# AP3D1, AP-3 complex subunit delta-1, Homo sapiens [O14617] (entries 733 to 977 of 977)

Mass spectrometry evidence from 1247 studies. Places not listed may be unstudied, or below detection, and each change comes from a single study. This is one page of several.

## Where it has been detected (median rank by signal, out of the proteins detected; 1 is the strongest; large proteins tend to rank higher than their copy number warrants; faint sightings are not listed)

choroid plexus organoids: #3300 of 6300 (1 study)
heart: #2800 of 4300 (2 studies, 2600 to 2900)
RH36 cells: #2800 of 4300 (1 study)
bronchoalveolar lavage fluid: #3000 of 4600 (1 study)
subcutaneous adipose tissue: #3100 of 4800 (2 studies, 2600 to 3700)
skin tumor: #3700 of 6500 (1 study)
interventricular septum: #3400 of 5400 (1 study)
CD8+ CAR-T cells: #3700 of 6400 (1 study)
skeletal muscle: #3400 of 5100 (1 study)

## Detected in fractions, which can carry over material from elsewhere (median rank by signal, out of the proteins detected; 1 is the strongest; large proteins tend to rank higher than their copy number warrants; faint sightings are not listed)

RT4 cells, amyloid fraction: #60 of 1300 (1 study)
cerebral cortex, synaptoneurosomes: #220 of 5400 (1 study)
fibroblasts, cytosol: #250 of 6100 (1 study)
fibroblasts, cytosol (Homo sapiens with Murine respirovirus): #250 of 5900 (1 study)
HEK293 cells, polysome fractions 11-20: #160 of 2300 (1 study)
angular gyrus, sarkosyl-insoluble fraction: #290 of 7500 (1 study)
fetal cortex cerebroids, insoluble extracellular matrix fraction: #190 of 2500 (1 study)
fibroblasts, organelles (Homo sapiens with Murine respirovirus): #320 of 6700 (1 study)
cerebral cortex, sarkosyl-insoluble fraction: #180 of 1800 (1 study)
fibroblasts, organelles: #340 of 6700 (1 study)
angular gyrus, Sarkosyl-soluble fraction: #280 of 4000 (1 study)
plasma cells, cell surface: #260 of 3500 (1 study)
HT-1197 cells, amyloid fraction: #180 of 1500 (1 study)
SW1353 cells, ribosomes: #98 of 360 (1 study)
HEK293 cells, polysome fractions 9-10: #280 of 2900 (1 study)
Huh7 cells, cytoplasm: #400 of 5700 (1 study)
cerebral cortex, microvessels: #430 of 6100 (1 study)
retinal pigment epithelium, mitochondria-enriched fraction: #360 of 4100 (1 study)
HepG2 cells, mitochondria: #270 of 1700 (1 study)
metastatic melanoma tissue, extracellular vesicles: #550 of 6000 (1 study)
MDA-MB-231 cells, sheddome supernatant: #360 of 2100 (1 study)
hippocampus, extracellular vesicles: #240 of 870 (1 study)
spinal cord, synaptoneurosomes: #640 of 5500 (1 study)
HF-TERT fibroblasts, cell surface (Homo sapiens with human cytomegalovirus): #390 of 1700 (1 study)
L363 cells, cell surface: #520 of 3000 (1 study)
myoblasts, membranes: #530 of 3000 (1 study)
iPSC-derived cortical neurons, insoluble fraction: #570 of 3200 (1 study)
MOLM-13 cells, mitochondria: #470 of 2100 (1 study)
HEK293T cells, SEC61b-positive ER membrane vesicles: #430 of 1700 (1 study)
HEK293 cells, cytosol: #620 of 3500 (1 study)
H1299 cells, nuclear inclusions: #620 of 3300 (1 study)
IMR-90 cells, insoluble fraction: #920 of 7300 (1 study)
rhabdomyosarcoma cells, membranes: #740 of 4500 (1 study)
HEK293T cells, REEP5-positive ER membrane vesicles: #680 of 3700 (1 study)
SiHa cells, cytoplasm: #540 of 2200 (1 study)
HCT116 cells, cytoplasm: #610 of 2700 (1 study)
engineered vascular tissue, ECM-enriched extract (guanidine): #1100 of 7800 (1 study)
frontal cortex, sarkosyl-insoluble fraction: #560 of 2100 (1 study)
brain white matter, myelin: #830 of 4600 (1 study)
RPMI 8226 cells, cell surface: #670 of 2900 (2 studies, 650 to 690)
MM.1S cells, cell surface: #680 of 2900 (1 study)
HEK293T cells, lysosomes: #700 of 2700 (1 study)
virions (Zaire ebolavirus with Homo sapiens): #780 of 3300 (1 study)
KOPN-8 cells, cell surface: #640 of 2100 (1 study)
HEK293T cells, microsomes: #1100 of 6400 (1 study)
LAPC-4 cells, extracellular vesicles: #1000 of 5600 (1 study)
AMO-1 cells, cell surface: #770 of 3000 (2 studies, 660 to 870)
EBV B lymphoblastoid cells, cell surface: #740 of 2700 (1 study)
HEK293F cells, cytoplasm: #1100 of 5700 (1 study)
blood plasma, depleted of abundant proteins: #850 of 3500 (2 studies, 560 to 1100)
ARH-77 cells, cell surface: #720 of 2500 (1 study)
virions (Human betaherpesvirus 5 with Homo sapiens): #760 of 2800 (1 study)
K562 cells, NP-40-soluble fraction: #1100 of 5400 (1 study)
HEK293 cells, chromatin: #1000 of 4500 (1 study)
iPSC-derived motor neurons, synaptosomes: #880 of 3300 (1 study)
fibroblasts, nucleus (Homo sapiens with Murine respirovirus): #1200 of 6600 (1 study)
fibroblasts, nucleus: #1300 of 6600 (1 study)
iPSC-derived astrocytes, extracellular vesicles (Homo sapiens with JC polyomavirus): #930 of 3600 (1 study)
KM12L4a cells, culture medium: #820 of 2700 (1 study)
MRC-5 cells, membranes: #830 of 2800 (1 study)
HCT116 cells, membranes: #980 of 3800 (1 study)
iPSC-derived cardiac fibroblast matrix, decellularized extracellular matrix: #1200 of 5700 (1 study)
iPSC-derived astrocytes, extracellular vesicles: #990 of 3600 (1 study)
HEK293 cells, soluble fraction: #1100 of 4300 (1 study)
vascular smooth muscle cells, extracellular vesicles: #1100 of 3900 (1 study)
foreskin fibroblasts, cytoplasm: #1400 of 5900 (1 study)
NGP cells, plasma membrane: #1400 of 5500 (1 study)
HBEC34-KT cells, culture medium: #1300 of 5000 (1 study)
lung cancer cell lines, culture medium: #1200 of 4100 (1 study)
PC-3 cells, membranes: #1300 of 4600 (1 study)
engineered vascular tissue, soluble extract: #1800 of 8100 (1 study)

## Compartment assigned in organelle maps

cytosol: NCI-H2009 cells, THP-1 cells, A549 cells

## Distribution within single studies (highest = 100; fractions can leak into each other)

pleura cancer cell lines 100, thyroid cancer cells 93, kidney cancer cell lines 86, central nervous system cancer cell lines 78, down to bone cancer cell lines 37
HCC1419 cells 100, T47D cells 72, CAL-51 cells 71, BT-20 cells 70, down to SUM149PT cells 51
hepatic stellate cells 100, liver sinusoidal endothelial cells 53, Kupffer cells 46, hepatocytes 21
foreskin fibroblasts 100, induced pluripotent stem cells 57, embryoid bodies 48
KOPN-8 cells cell surface 100, EBV B lymphoblastoid cells cell surface 94, TOM-1 cells cell surface 65, BEL-1 cells cell surface 59, down to BV-173 cells cell surface 28
EOL-1 cells 100, KG-1a cells 89, PL-21 cells 86, MV4-11 cells 86, down to SET-2 cells 34
COR-L24 cells 100, TT cells 85, SU.86.86 cells 44, KYSE-270 cells 18
SK-N-AS cells 100, CAL-33 cells 100, HEK293T cells 71, Jurkat cells 47
stromal vascular fraction 100, adipocytes 83, white adipose tissue 40
HCT116 cells 100, RPE1 cells 92, HEK293T cells 80, U2OS cells 48
SNU-387 cells 100, HuH-1 cells 88, Huh7 cells 81, HLF cells 80, down to PH5CH hepatocytes 40
NCI-H2030 cells 100, NCI-H1975 cells 100, SK-MEL-147 cells 89, LPS141 cells 88, down to K562 cells 49
AsPC-1 cells 100, PANC-1 cells 98, Panc 10.05 cells 89, HPAC cells 78, down to SW1990 cells 55
SNU-387 cells 100, HuH-1 cells 90, Huh7 cells 83, HLF cells 81, down to PH5CH-LTm cells 23
GIN31 cells 100, GIN28 cells 87, astrocytes 56, GIN8 cells 40
SK-OV-3 cells 100, IGROV1 cells 85, A2780 cells 75, ES-2 cells 75, down to NIH:OVCAR-3 cells 48
fractions of neural stem cells: cytosol 100, whole 89, nucleus 48
fractions of HEK293T cells: SEC61b-positive ER membrane vesicles 100, whole 58, microsomes 57

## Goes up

human Calu-3 cells; SARS-CoV-2 infection (24 h) vs mock: 1.5x (n=3)
10-week cortical organoids differentiated from human induced pluripotent stem cells vs human induced pluripotent stem cells (UCLiOO017-A-1 line); cortical organoids (IDMA medium) vs undifferentiated iPSCs: 1.7x (n=3)
10-week cortical organoids differentiated from human induced pluripotent stem cells vs human induced pluripotent stem cells (UCLiOO017-A-1 line); cortical organoids (BrainPhys medium) vs undifferentiated iPSCs: 1.8x (n=3)
hepatic progenitor cells (day 9 of differentiation) derived from human embryonic stem cells; HNF4A SUMO consensus motif mutant (K365R, D367A) vs wild type, at day 9: 1.6x (n=4)
immature hepatocytes (day 16 of differentiation) derived from human embryonic stem cells; HNF4A DNA-binding domain deletion vs wild type, at day 16: 1.5x (n=4)
human hiPSC-derived Ngn2-induced neurons vs human hiPSCs; Ngn2-induced neurons (18 days) vs hiPSCs: 3x (n=2)
human iPSC-derived cardiomyocytes; day 60 vs day 5 of maturation, cTnC D65A mutant: 1.5x (n=3)
human KOLF2.1J iPSCs differentiated into neurons in culture; day 7 of neuronal differentiation vs undifferentiated iPSCs: 1.5x (n=5)
human KOLF2.1J iPSCs differentiated into neurons in culture; day 10 of neuronal differentiation vs undifferentiated iPSCs: 1.6x (n=5)
human KOLF2.1J iPSCs differentiated into neurons in culture; day 14 of neuronal differentiation vs undifferentiated iPSCs: 1.7x (n=5)
human KOLF2.1J iPSCs differentiated into neurons in culture; day 21 of neuronal differentiation vs undifferentiated iPSCs: 1.8x (n=5)
human KOLF2.1J iPSCs differentiated into neurons in culture; day 28 of neuronal differentiation vs undifferentiated iPSCs: 2.5x (n=5)
lysosomes isolated by Lyso-IP from human K562 CRISPRi cells (total lysosomal extract); MYLIP knockdown vs non-targeting control: 1.4x (n=3)
liver tissue from patients with hepatocellular carcinoma; hepatocellular carcinoma tumor vs adjacent non-tumor tissue: 2.7x (n=124)
surgically resected lung tissue from lung adenocarcinoma patients; lung adenocarcinoma vs matched adjacent normal lung: 4.7x (n=22)
membrane proteins from human lung adenocarcinoma cell lines; CL1-5 cell line vs CL1-0 cell line: 1.9x (n=3)
human MCF10A cells; TGF-β1 (10 days) vs untreated: 1.3x (n=2)
human MDA-MB-231 breast cancer cells; palbociclib (7 days) vs DMSO, in serum-containing medium: 1.4x (n=2)
human MDA-MB-231 breast cancer cells; palbociclib (7 days) vs DMSO, serum-free medium for the last 24 h: 1.4x (n=3)
primary human myotubes differentiated in culture from skeletal muscle myoblasts in serum-free medium; day 10 vs day 1 of differentiation, with IGF1: 1.6x (n=4)
human RD embryonal rhabdomyosarcoma cells; STAU1 knockdown vs control: 1.6x (n=3)
human SH-SY5Y neuroblastoma cells; retinoic acid (7 days) vs vehicle: 1.9x (n=3)
full-thickness skin biopsies from leg wounds of healthy older adults; 2 days after wounding vs 1 day after wounding: 1.8x (n=14)
full-thickness skin biopsies from leg wounds of healthy older adults; 7 days after wounding vs 1 day after wounding: 1.3x (n=14)
sonicate fluid from arthroplasty components removed at revision surgery from people; periprosthetic joint infection vs non-infectious arthroplasty failure: 1.6x (n=24)
human SUM159 breast cancer cells; MZ1-resistant vs parental: 1.6x (n=4)
human SW620 colorectal adenocarcinoma cells vs human SW480 colorectal adenocarcinoma cells; SW620 vs SW480 cells: 1.5x (n=3)
culture supernatant of human THP-1 cells; TNF plus cycloheximide (24 h) vs before treatment: 2x (n=4)
chromatin fraction of human U2OS cells; H2O2 (60 min) vs untreated: 1.7x (n=4)

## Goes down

primary human brain astrocytes cultured from healthy cortical tissue; HIV-1 and SARS-CoV-2 co-infection vs mock: 1.5x (n=3)
brain tissue from human donors; c9+FTLD-TDP vs healthy control: 2x (n=10)
primary human brain microvascular endothelial cells; paraquat (100 µM, 24 h) vs untreated: 2.3x (n=3)
primary chronic lymphocytic leukemia B cells from peripheral blood of patients, cultured ex vivo; 48 h after BCR stimulation vs before stimulation: 3x (n=6)
conditioned medium of human DiFi colorectal cancer cells; 3D bioreactor vs 2D plate culture, exomeres: 4.7x (n=3)
laser-microdissected epithelial cells from human fallopian tube lesions and high-grade serous carcinoma; invasive carcinoma vs FOXJ1-negative epithelium: 1.6x (n=6)
frontal cortex tissue homogenates from human donors; cerebral amyloid angiopathy vs non-demented controls (Braak 0-3): 1.7x (n=5)
human HEK293T cells; cysteine-free medium vs complete medium (24 h): 1.9x (n=4)
lysosomes purified from human HEK293T cells; LYSET knockout vs wild type: 2.1x (n=3)
human imBMEP-A immortalized bone marrow erythroid progenitor cells; day 7 vs day 0 of differentiation: 3.2x (n=8)
H9 human embryonic stem cells differentiating into induced neurons by NGN2 induction; day 1 vs day 0 of neuronal differentiation: 1.7x (n=2)
H9 human embryonic stem cells differentiating into induced neurons by NGN2 induction; day 2 vs day 0 of neuronal differentiation: 1.6x (n=2)
H9 human embryonic stem cells differentiating into induced neurons by NGN2 induction; day 4 vs day 0 of neuronal differentiation: 1.5x (n=2)
H9 human embryonic stem cells differentiating into induced neurons by NGN2 induction; day 8 vs day 0 of neuronal differentiation: 2x (n=2)
H9 human embryonic stem cells differentiating into induced neurons by NGN2 induction; day 10 vs day 0 of neuronal differentiation: 1.6x (n=2)
human induced pluripotent stem cells 201B7 vs human dermal fibroblasts HDF1388 in culture; iPSC 201B7 vs parental dermal fibroblasts: 1.5x (n=3)
human Ff-I01 iPSCs differentiated into hepatocyte-like cells in 2D culture; day 7 of differentiation vs day 0 iPSCs: 1.8x (n=3)
human Ff-I01 iPSCs differentiated into hepatocyte-like cells in 2D culture; day 9 of differentiation vs day 0 iPSCs: 1.3x (n=3)
human K029A melanoma cells; chronic BRAF-inhibitor resistant vs parental, both DMSO-treated: 2x (n=3)
immortalized human KM155C25 skeletal muscle satellite cells; differentiation day 3 (72 h) vs proliferating myoblasts (day -1): 1.4x (n=3)
immortalized human KM155C25 skeletal muscle satellite cells; differentiation day 4 (96 h) vs proliferating myoblasts (day -1): 1.6x (n=3)
WHO grade I meningioma tumour tissue from patients; formalin-fixed paraffin-embedded vs fresh frozen preservation: 8.5x (n=8)
formalin-fixed paraffin-embedded pancreas tissue from people; pancreatoblastoma vs normal: 1.6x (n=9)
human PaTu-8902 pancreatic cancer cells; 500 nM brequinar (7 days) vs DMSO: 1.5x (n=3)
human PaTu-8902 pancreatic cancer cells; 5 uM brequinar (7 days) vs DMSO: 1.6x (n=3)
human SW620 colorectal cancer cells; oxaliplatin vs untreated, both with OGT knockdown: 6x (n=3)

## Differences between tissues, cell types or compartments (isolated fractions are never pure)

Homo sapiens; embryonal carcinoma cells vs foreskin fibroblasts: 1.8x lower (n=3)
Homo sapiens A549 cells; late vs early endosomes, infected without amphotericin B: 1.6x higher (n=3)
extracellular vesicles isolated by density gradient from postmortem brain tissue of individuals with Alzheimer's disease; density fraction 4 (endo-lysosomal-enriched EVs) vs fraction 1 (plasma membrane-enriched EVs): 2x higher (n=8)
extracellular vesicles isolated by density gradient from postmortem brain tissue of individuals with Alzheimer's disease; density fraction 8 vs fraction 1: 2.4x higher (n=5)
Homo sapiens CD4+ T cells; nucleus vs cytosol, resting cells: 2.5x lower (n=3)
Homo sapiens CD4+ T cells; membrane/organelle fraction vs cytosol, resting cells: 1.6x lower (n=3)
cortical brain tissue of healthy adult humans; isolated cerebral vessels vs bulk cortical tissue: 1.8x lower (n=4)
Homo sapiens cultured cells; nucleus vs cytoplasm in mock-infected cells: 3.7x lower (n=4)
Homo sapiens; cultured fibroblasts vs cultured keratinocytes: 2x higher (n=5)
conditioned medium of human DiFi colorectal cancer cells; supermeres vs extracellular vesicle pellet, 3D culture: quantified only in EV pellet 3D (n=3)
Homo sapiens; embryonic stem cells vs foreskin fibroblasts: 1.6x lower (n=3)
Homo sapiens; fibroblasts vs iPSCs: 1.7x higher (n=3)
Homo sapiens; foreskin fibroblasts vs HS980 embryonic stem cells: 1.4x higher (n=3)
Homo sapiens foreskin fibroblasts; nuclear vs cytoplasmic fraction, mock-infected: 3.3x lower (n=3)
Homo sapiens HEK293F cells; nuclear fraction vs cytoplasmic fraction: 2.6x lower (n=4)
Homo sapiens; hepatic stellate cells vs hepatocytes: 5.2x higher (n=3)
Homo sapiens; HepG2 cells vs PH5CH hepatocytes: 1.9x higher (n=3)
Homo sapiens; HT-29 cells vs iPSCs: 1.3x lower (n=3)
Homo sapiens iPSC-derived cortical neurons; neurites vs somata, wild-type ZNF804A: 2x higher (n=5)
Homo sapiens; liver sinusoidal endothelial cells vs hepatocytes: 2.6x higher (n=3)
human neural stem cells; nucleus vs whole cell input: 1.7x lower (n=4)
human neural stem cells; nucleus vs cytosol: 2x lower (n=4)
Homo sapiens cell surface; RS4;11 B-ALL cells vs EBV B lymphoblastoid cells: 2.4x lower (n=3)
Homo sapiens trophectoderm stem cells; extracellular vesicles vs whole cell lysate: 1.6x lower (n=6)
Homo sapiens; whole adipose tissue vs stromal vascular fraction: 2x lower (n=7)

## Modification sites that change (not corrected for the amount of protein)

K820 acetylation (O14617): human HAP1 cells; MS-275 (3 µM, 24 h) vs untreated: 1.4x higher (n=3)
S632 and/or S634 phosphorylation (O14617): human retinal pigment epithelial cells; USP7 inhibitor (2 h) vs untreated: 1.5x lower (n=3)
S632 and/or S634 phosphorylation (O14617): human retinal pigment epithelial cells; USP7 inhibitor (4 h) vs untreated: 1.9x lower (n=2)
S632 and/or S634 phosphorylation (O14617): human retinal pigment epithelial cells; okadaic acid vs untreated: 2.2x lower (n=3)
S632 and/or S634 and/or S636 phosphorylation (O14617): differentiated human SGBS adipocytes at day 12 vs human SGBS preadipocytes; differentiated adipocytes (solvent) vs preadipocytes: 2.3x higher (n=4)
S636 phosphorylation (O14617): human retinal pigment epithelial cells; USP7 inhibitor (4 h) vs untreated: 1.5x lower (n=2)
S636 phosphorylation (O14617): human retinal pigment epithelial cells; okadaic acid vs untreated: 1.7x lower (n=3)
S636 phosphorylation (O14617): human SW837 colorectal cancer cells; MRTX1257 (72 h) vs DMSO: 2.3x higher (n=4)
S658 phosphorylation (O14617): human BL-2 Burkitt lymphoma cells; 30 min anti-IgM stimulation vs unstimulated, both with DMSO solvent: 2.4x higher (n=2)
S658 phosphorylation (O14617): human BT-474 cells; 10% serum (10 min) vs untreated: 2.5x higher (n=4)
S658 phosphorylation (O14617): human cardiac myocytes (HCM) in culture; 10% serum (10 min) vs untreated: 4.9x higher (n=4)
S658 phosphorylation (O14617): human primary CD8+ T cells; prostaglandin E2 vs untreated: 3.2x higher (n=5)
S658 phosphorylation (O14617): human DLD-1 cells; 10% serum (10 min) vs untreated: 8.3x higher (n=4)
S658 phosphorylation (O14617): human NCI-H358 lung cancer cells; MRTX1257 (24 h) vs DMSO: 1.9x lower (n=4)
S658 phosphorylation (O14617): human NCI-H358 lung cancer cells; MRTX1257 (72 h) vs DMSO: 1.3x lower (n=4)
S658 phosphorylation (O14617): human HaCaT cells; 10% serum (10 min) vs untreated: 5.8x higher (n=4)
S658 phosphorylation (O14617): human HMEC-1 microvascular endothelial cells; calcium ionophore-derived EVs (30 min) vs PBS: 1.8x higher (n=3)
S658 phosphorylation (O14617): human MIA PaCa-2 cells; 10% serum (10 min) vs untreated: 1.9x higher (n=4)
S658 phosphorylation (O14617): human ML-1 cells; 10% serum (10 min) vs untreated: 3.8x higher (n=4)
S658 phosphorylation (O14617): human retinal pigment epithelial cells; okadaic acid vs untreated: 2.1x higher (n=3)
S658 phosphorylation (O14617): differentiated human SGBS adipocytes at day 12 vs human SGBS preadipocytes; differentiated adipocytes (solvent) vs preadipocytes: 3.1x lower (n=4)
S658 phosphorylation (O14617): human skin-derived mast cells cultured from skin; SCF (8 min) vs untreated: 6.9x higher (n=3)
S658 phosphorylation (O14617): human skin-derived mast cells cultured from skin; SCF (30 min) vs untreated: 10x higher (n=3)
S658 phosphorylation (O14617): human skin-derived mast cells cultured from foreskin tissue; SCF (8 min) vs untreated: 17x higher (n=3)
S658 phosphorylation (O14617): human skin-derived mast cells cultured from foreskin tissue; SCF (30 min) vs untreated: 10x higher (n=3)
S658 phosphorylation (O14617): human SW-480 colorectal adenocarcinoma cells; LB-100 (4 µM, 12 h) vs untreated: 3.4x higher (n=4)
S685 phosphorylation (O14617): human BL-2 Burkitt lymphoma cells; 30 min anti-IgM stimulation vs unstimulated, both with DMSO solvent: 1.4x lower (n=2)
S685 phosphorylation (O14617): human MDA-MB-231 breast cancer cells; 500 nM HSND80 (4 h) vs DMSO: 4.1x lower (n=4)
S685 phosphorylation (O14617): human PANC-1 pancreatic carcinoma cells; vvDD-IL2 vaccinia virus infection vs mock: 1.6x lower (n=4)
S685 phosphorylation (O14617): human RC-K8 lymphoma cell clones; ZNF217 knockout vs wild type: 2.1x higher (n=4)
S686 phosphorylation (O14617): human PANC-1 pancreatic carcinoma cells; vvDD-IL2 vaccinia virus infection vs mock: 1.5x lower (n=4)
S686 phosphorylation (O14617): human RC-K8 lymphoma cell clones; ZNF217 knockout vs wild type: 2.1x higher (n=4)
S688 phosphorylation (O14617): human Jurkat T cells; activation for 15 min vs unstimulated: 9.6x lower (n=3)
S688 phosphorylation (O14617): human MIA PaCa-2 pancreatic cancer cells; MRTX1257 (24 h) vs DMSO: 1.7x lower (n=4)
S688 phosphorylation (O14617): human PANC-1 pancreatic carcinoma cells; vvDD-IL2 vaccinia virus infection vs mock: 1.4x lower (n=4)
S688 phosphorylation (O14617): human retinal pigment epithelial cells; USP7 inhibitor (2 h) vs untreated: 2.1x higher (n=3)
S688 phosphorylation (O14617): human retinal pigment epithelial cells; USP7 inhibitor (4 h) vs untreated: 2.5x higher (n=2)
S688 phosphorylation (O14617): human pluripotent stem cells differentiating into cerebral organoids; 4 days vs 0 min of differentiation: 1.6x lower (n=4)
S688 phosphorylation (O14617): human pluripotent stem cells differentiating into cerebral organoids; 8 days vs 0 min of differentiation: 1.8x lower (n=4)
S710 phosphorylation (O14617): human cardiac myocytes (HCM) in culture; 10% serum (10 min) vs untreated: 5.2x higher (n=4)
S710 phosphorylation (O14617): human ML-1 cells; 10% serum (10 min) vs untreated: 4.9x higher (n=4)
S721 phosphorylation (O14617): human cardiac myocytes (HCM) in culture; 10% serum (10 min) vs untreated: 24x higher (n=4)
S829 phosphorylation (O14617): human 59M ovarian cancer cells; CT45 siRNA vs control siRNA, carboplatin: quantified only in siCtrl carboplatin (n=4)
S829 phosphorylation (O14617): human NCI-H358 lung cancer cells; MRTX1257 (24 h) vs DMSO: 1.4x lower (n=4)
S829 phosphorylation (O14617): human MIA PaCa-2 pancreatic cancer cells; MRTX1257 (24 h) vs DMSO: 1.9x lower (n=4)
S829 phosphorylation (O14617): human OVCAR5 ovarian cancer cells; cisplatin for 24 h vs untreated, V5-CT45 cells: 7.2x higher (n=4)
S829 phosphorylation (O14617): differentiated human SGBS adipocytes at day 12; 2 µM rosiglitazone vs solvent control: 1.6x higher (n=4)
S829 phosphorylation (O14617): differentiated human SGBS adipocytes at day 12 vs human SGBS preadipocytes; differentiated adipocytes (solvent) vs preadipocytes: 1.6x higher (n=4)
S829 phosphorylation (O14617): human pluripotent stem cells differentiating into cerebral organoids; 4 days vs 0 min of differentiation: 2.1x lower (n=4)
S829 phosphorylation (O14617): human pluripotent stem cells differentiating into cerebral organoids; 8 days vs 0 min of differentiation: 1.9x lower (n=4)
S9 phosphorylation (O14617): human OVCAR-8 ovarian cancer cells; brigatinib (2.5 µM, 1 h) vs untreated: 6.3x lower (n=3)
S9 phosphorylation (O14617): human OVCAR-8 ovarian cancer cells; brigatinib (2.5 µM, 24 h) vs untreated: 5x lower (n=3)
S9 phosphorylation (O14617): human PANC-1 pancreatic carcinoma cells; vvDD-IL2 vaccinia virus infection vs mock: 1.5x lower (n=4)
S9 phosphorylation (O14617): human retinal pigment epithelial cells; USP7 inhibitor (2 h) vs untreated: 1.7x higher (n=3)
S9 phosphorylation (O14617): human retinal pigment epithelial cells; USP7 inhibitor (4 h) vs untreated: 1.8x higher (n=2)
S9 phosphorylation (O14617): human retinal pigment epithelial cells; okadaic acid vs untreated: 2.3x higher (n=3)
S9 phosphorylation (O14617): CMAS knockout THP-1 macrophages stimulated with LPS; lipid-tethered Siglec-9 glycopolypeptide vs vehicle, both with LPS for 5 min: 1.3x lower (n=3)
T826 phosphorylation (O14617): human ACHN kidney cancer cells with scrambled shRNA; 24 h after ionizing irradiation vs not irradiated, scrambled shRNA: 31x lower (n=4)
T826 phosphorylation (O14617): differentiated human SGBS adipocytes at day 12; 2 µM rosiglitazone vs solvent control: 1.6x higher (n=4)
T826 phosphorylation (O14617): differentiated human SGBS adipocytes at day 12 vs human SGBS preadipocytes; differentiated adipocytes (solvent) vs preadipocytes: 1.7x higher (n=4)
T826 phosphorylation (O14617): human pluripotent stem cells differentiating into cerebral organoids; 4 days vs 0 min of differentiation: 3.7x lower (n=4)
T826 phosphorylation (O14617): human pluripotent stem cells differentiating into cerebral organoids; 8 days vs 0 min of differentiation: 1.9x lower (n=4)
Y682 phosphorylation (O14617): human BL-2 Burkitt lymphoma cells; 30 min anti-IgM stimulation vs unstimulated, both with DMSO solvent: 1.9x higher (n=2)
Y682 phosphotyrosine (O14617): washed blood platelets from healthy adult volunteers; CRP-XL (10 µg/ml, 5 min) vs resting: 1.8x higher (n=5)
Y682 phosphotyrosine (O14617): human TMD8 lymphoma cells expressing BTK; pirtobrutinib vs DMSO in wild-type BTK cells: 2.1x lower (n=2)
Y682 phosphotyrosine (O14617): human TMD8 lymphoma cells expressing BTK; pirtobrutinib vs DMSO in BTK L528W cells: 3.7x lower (n=3)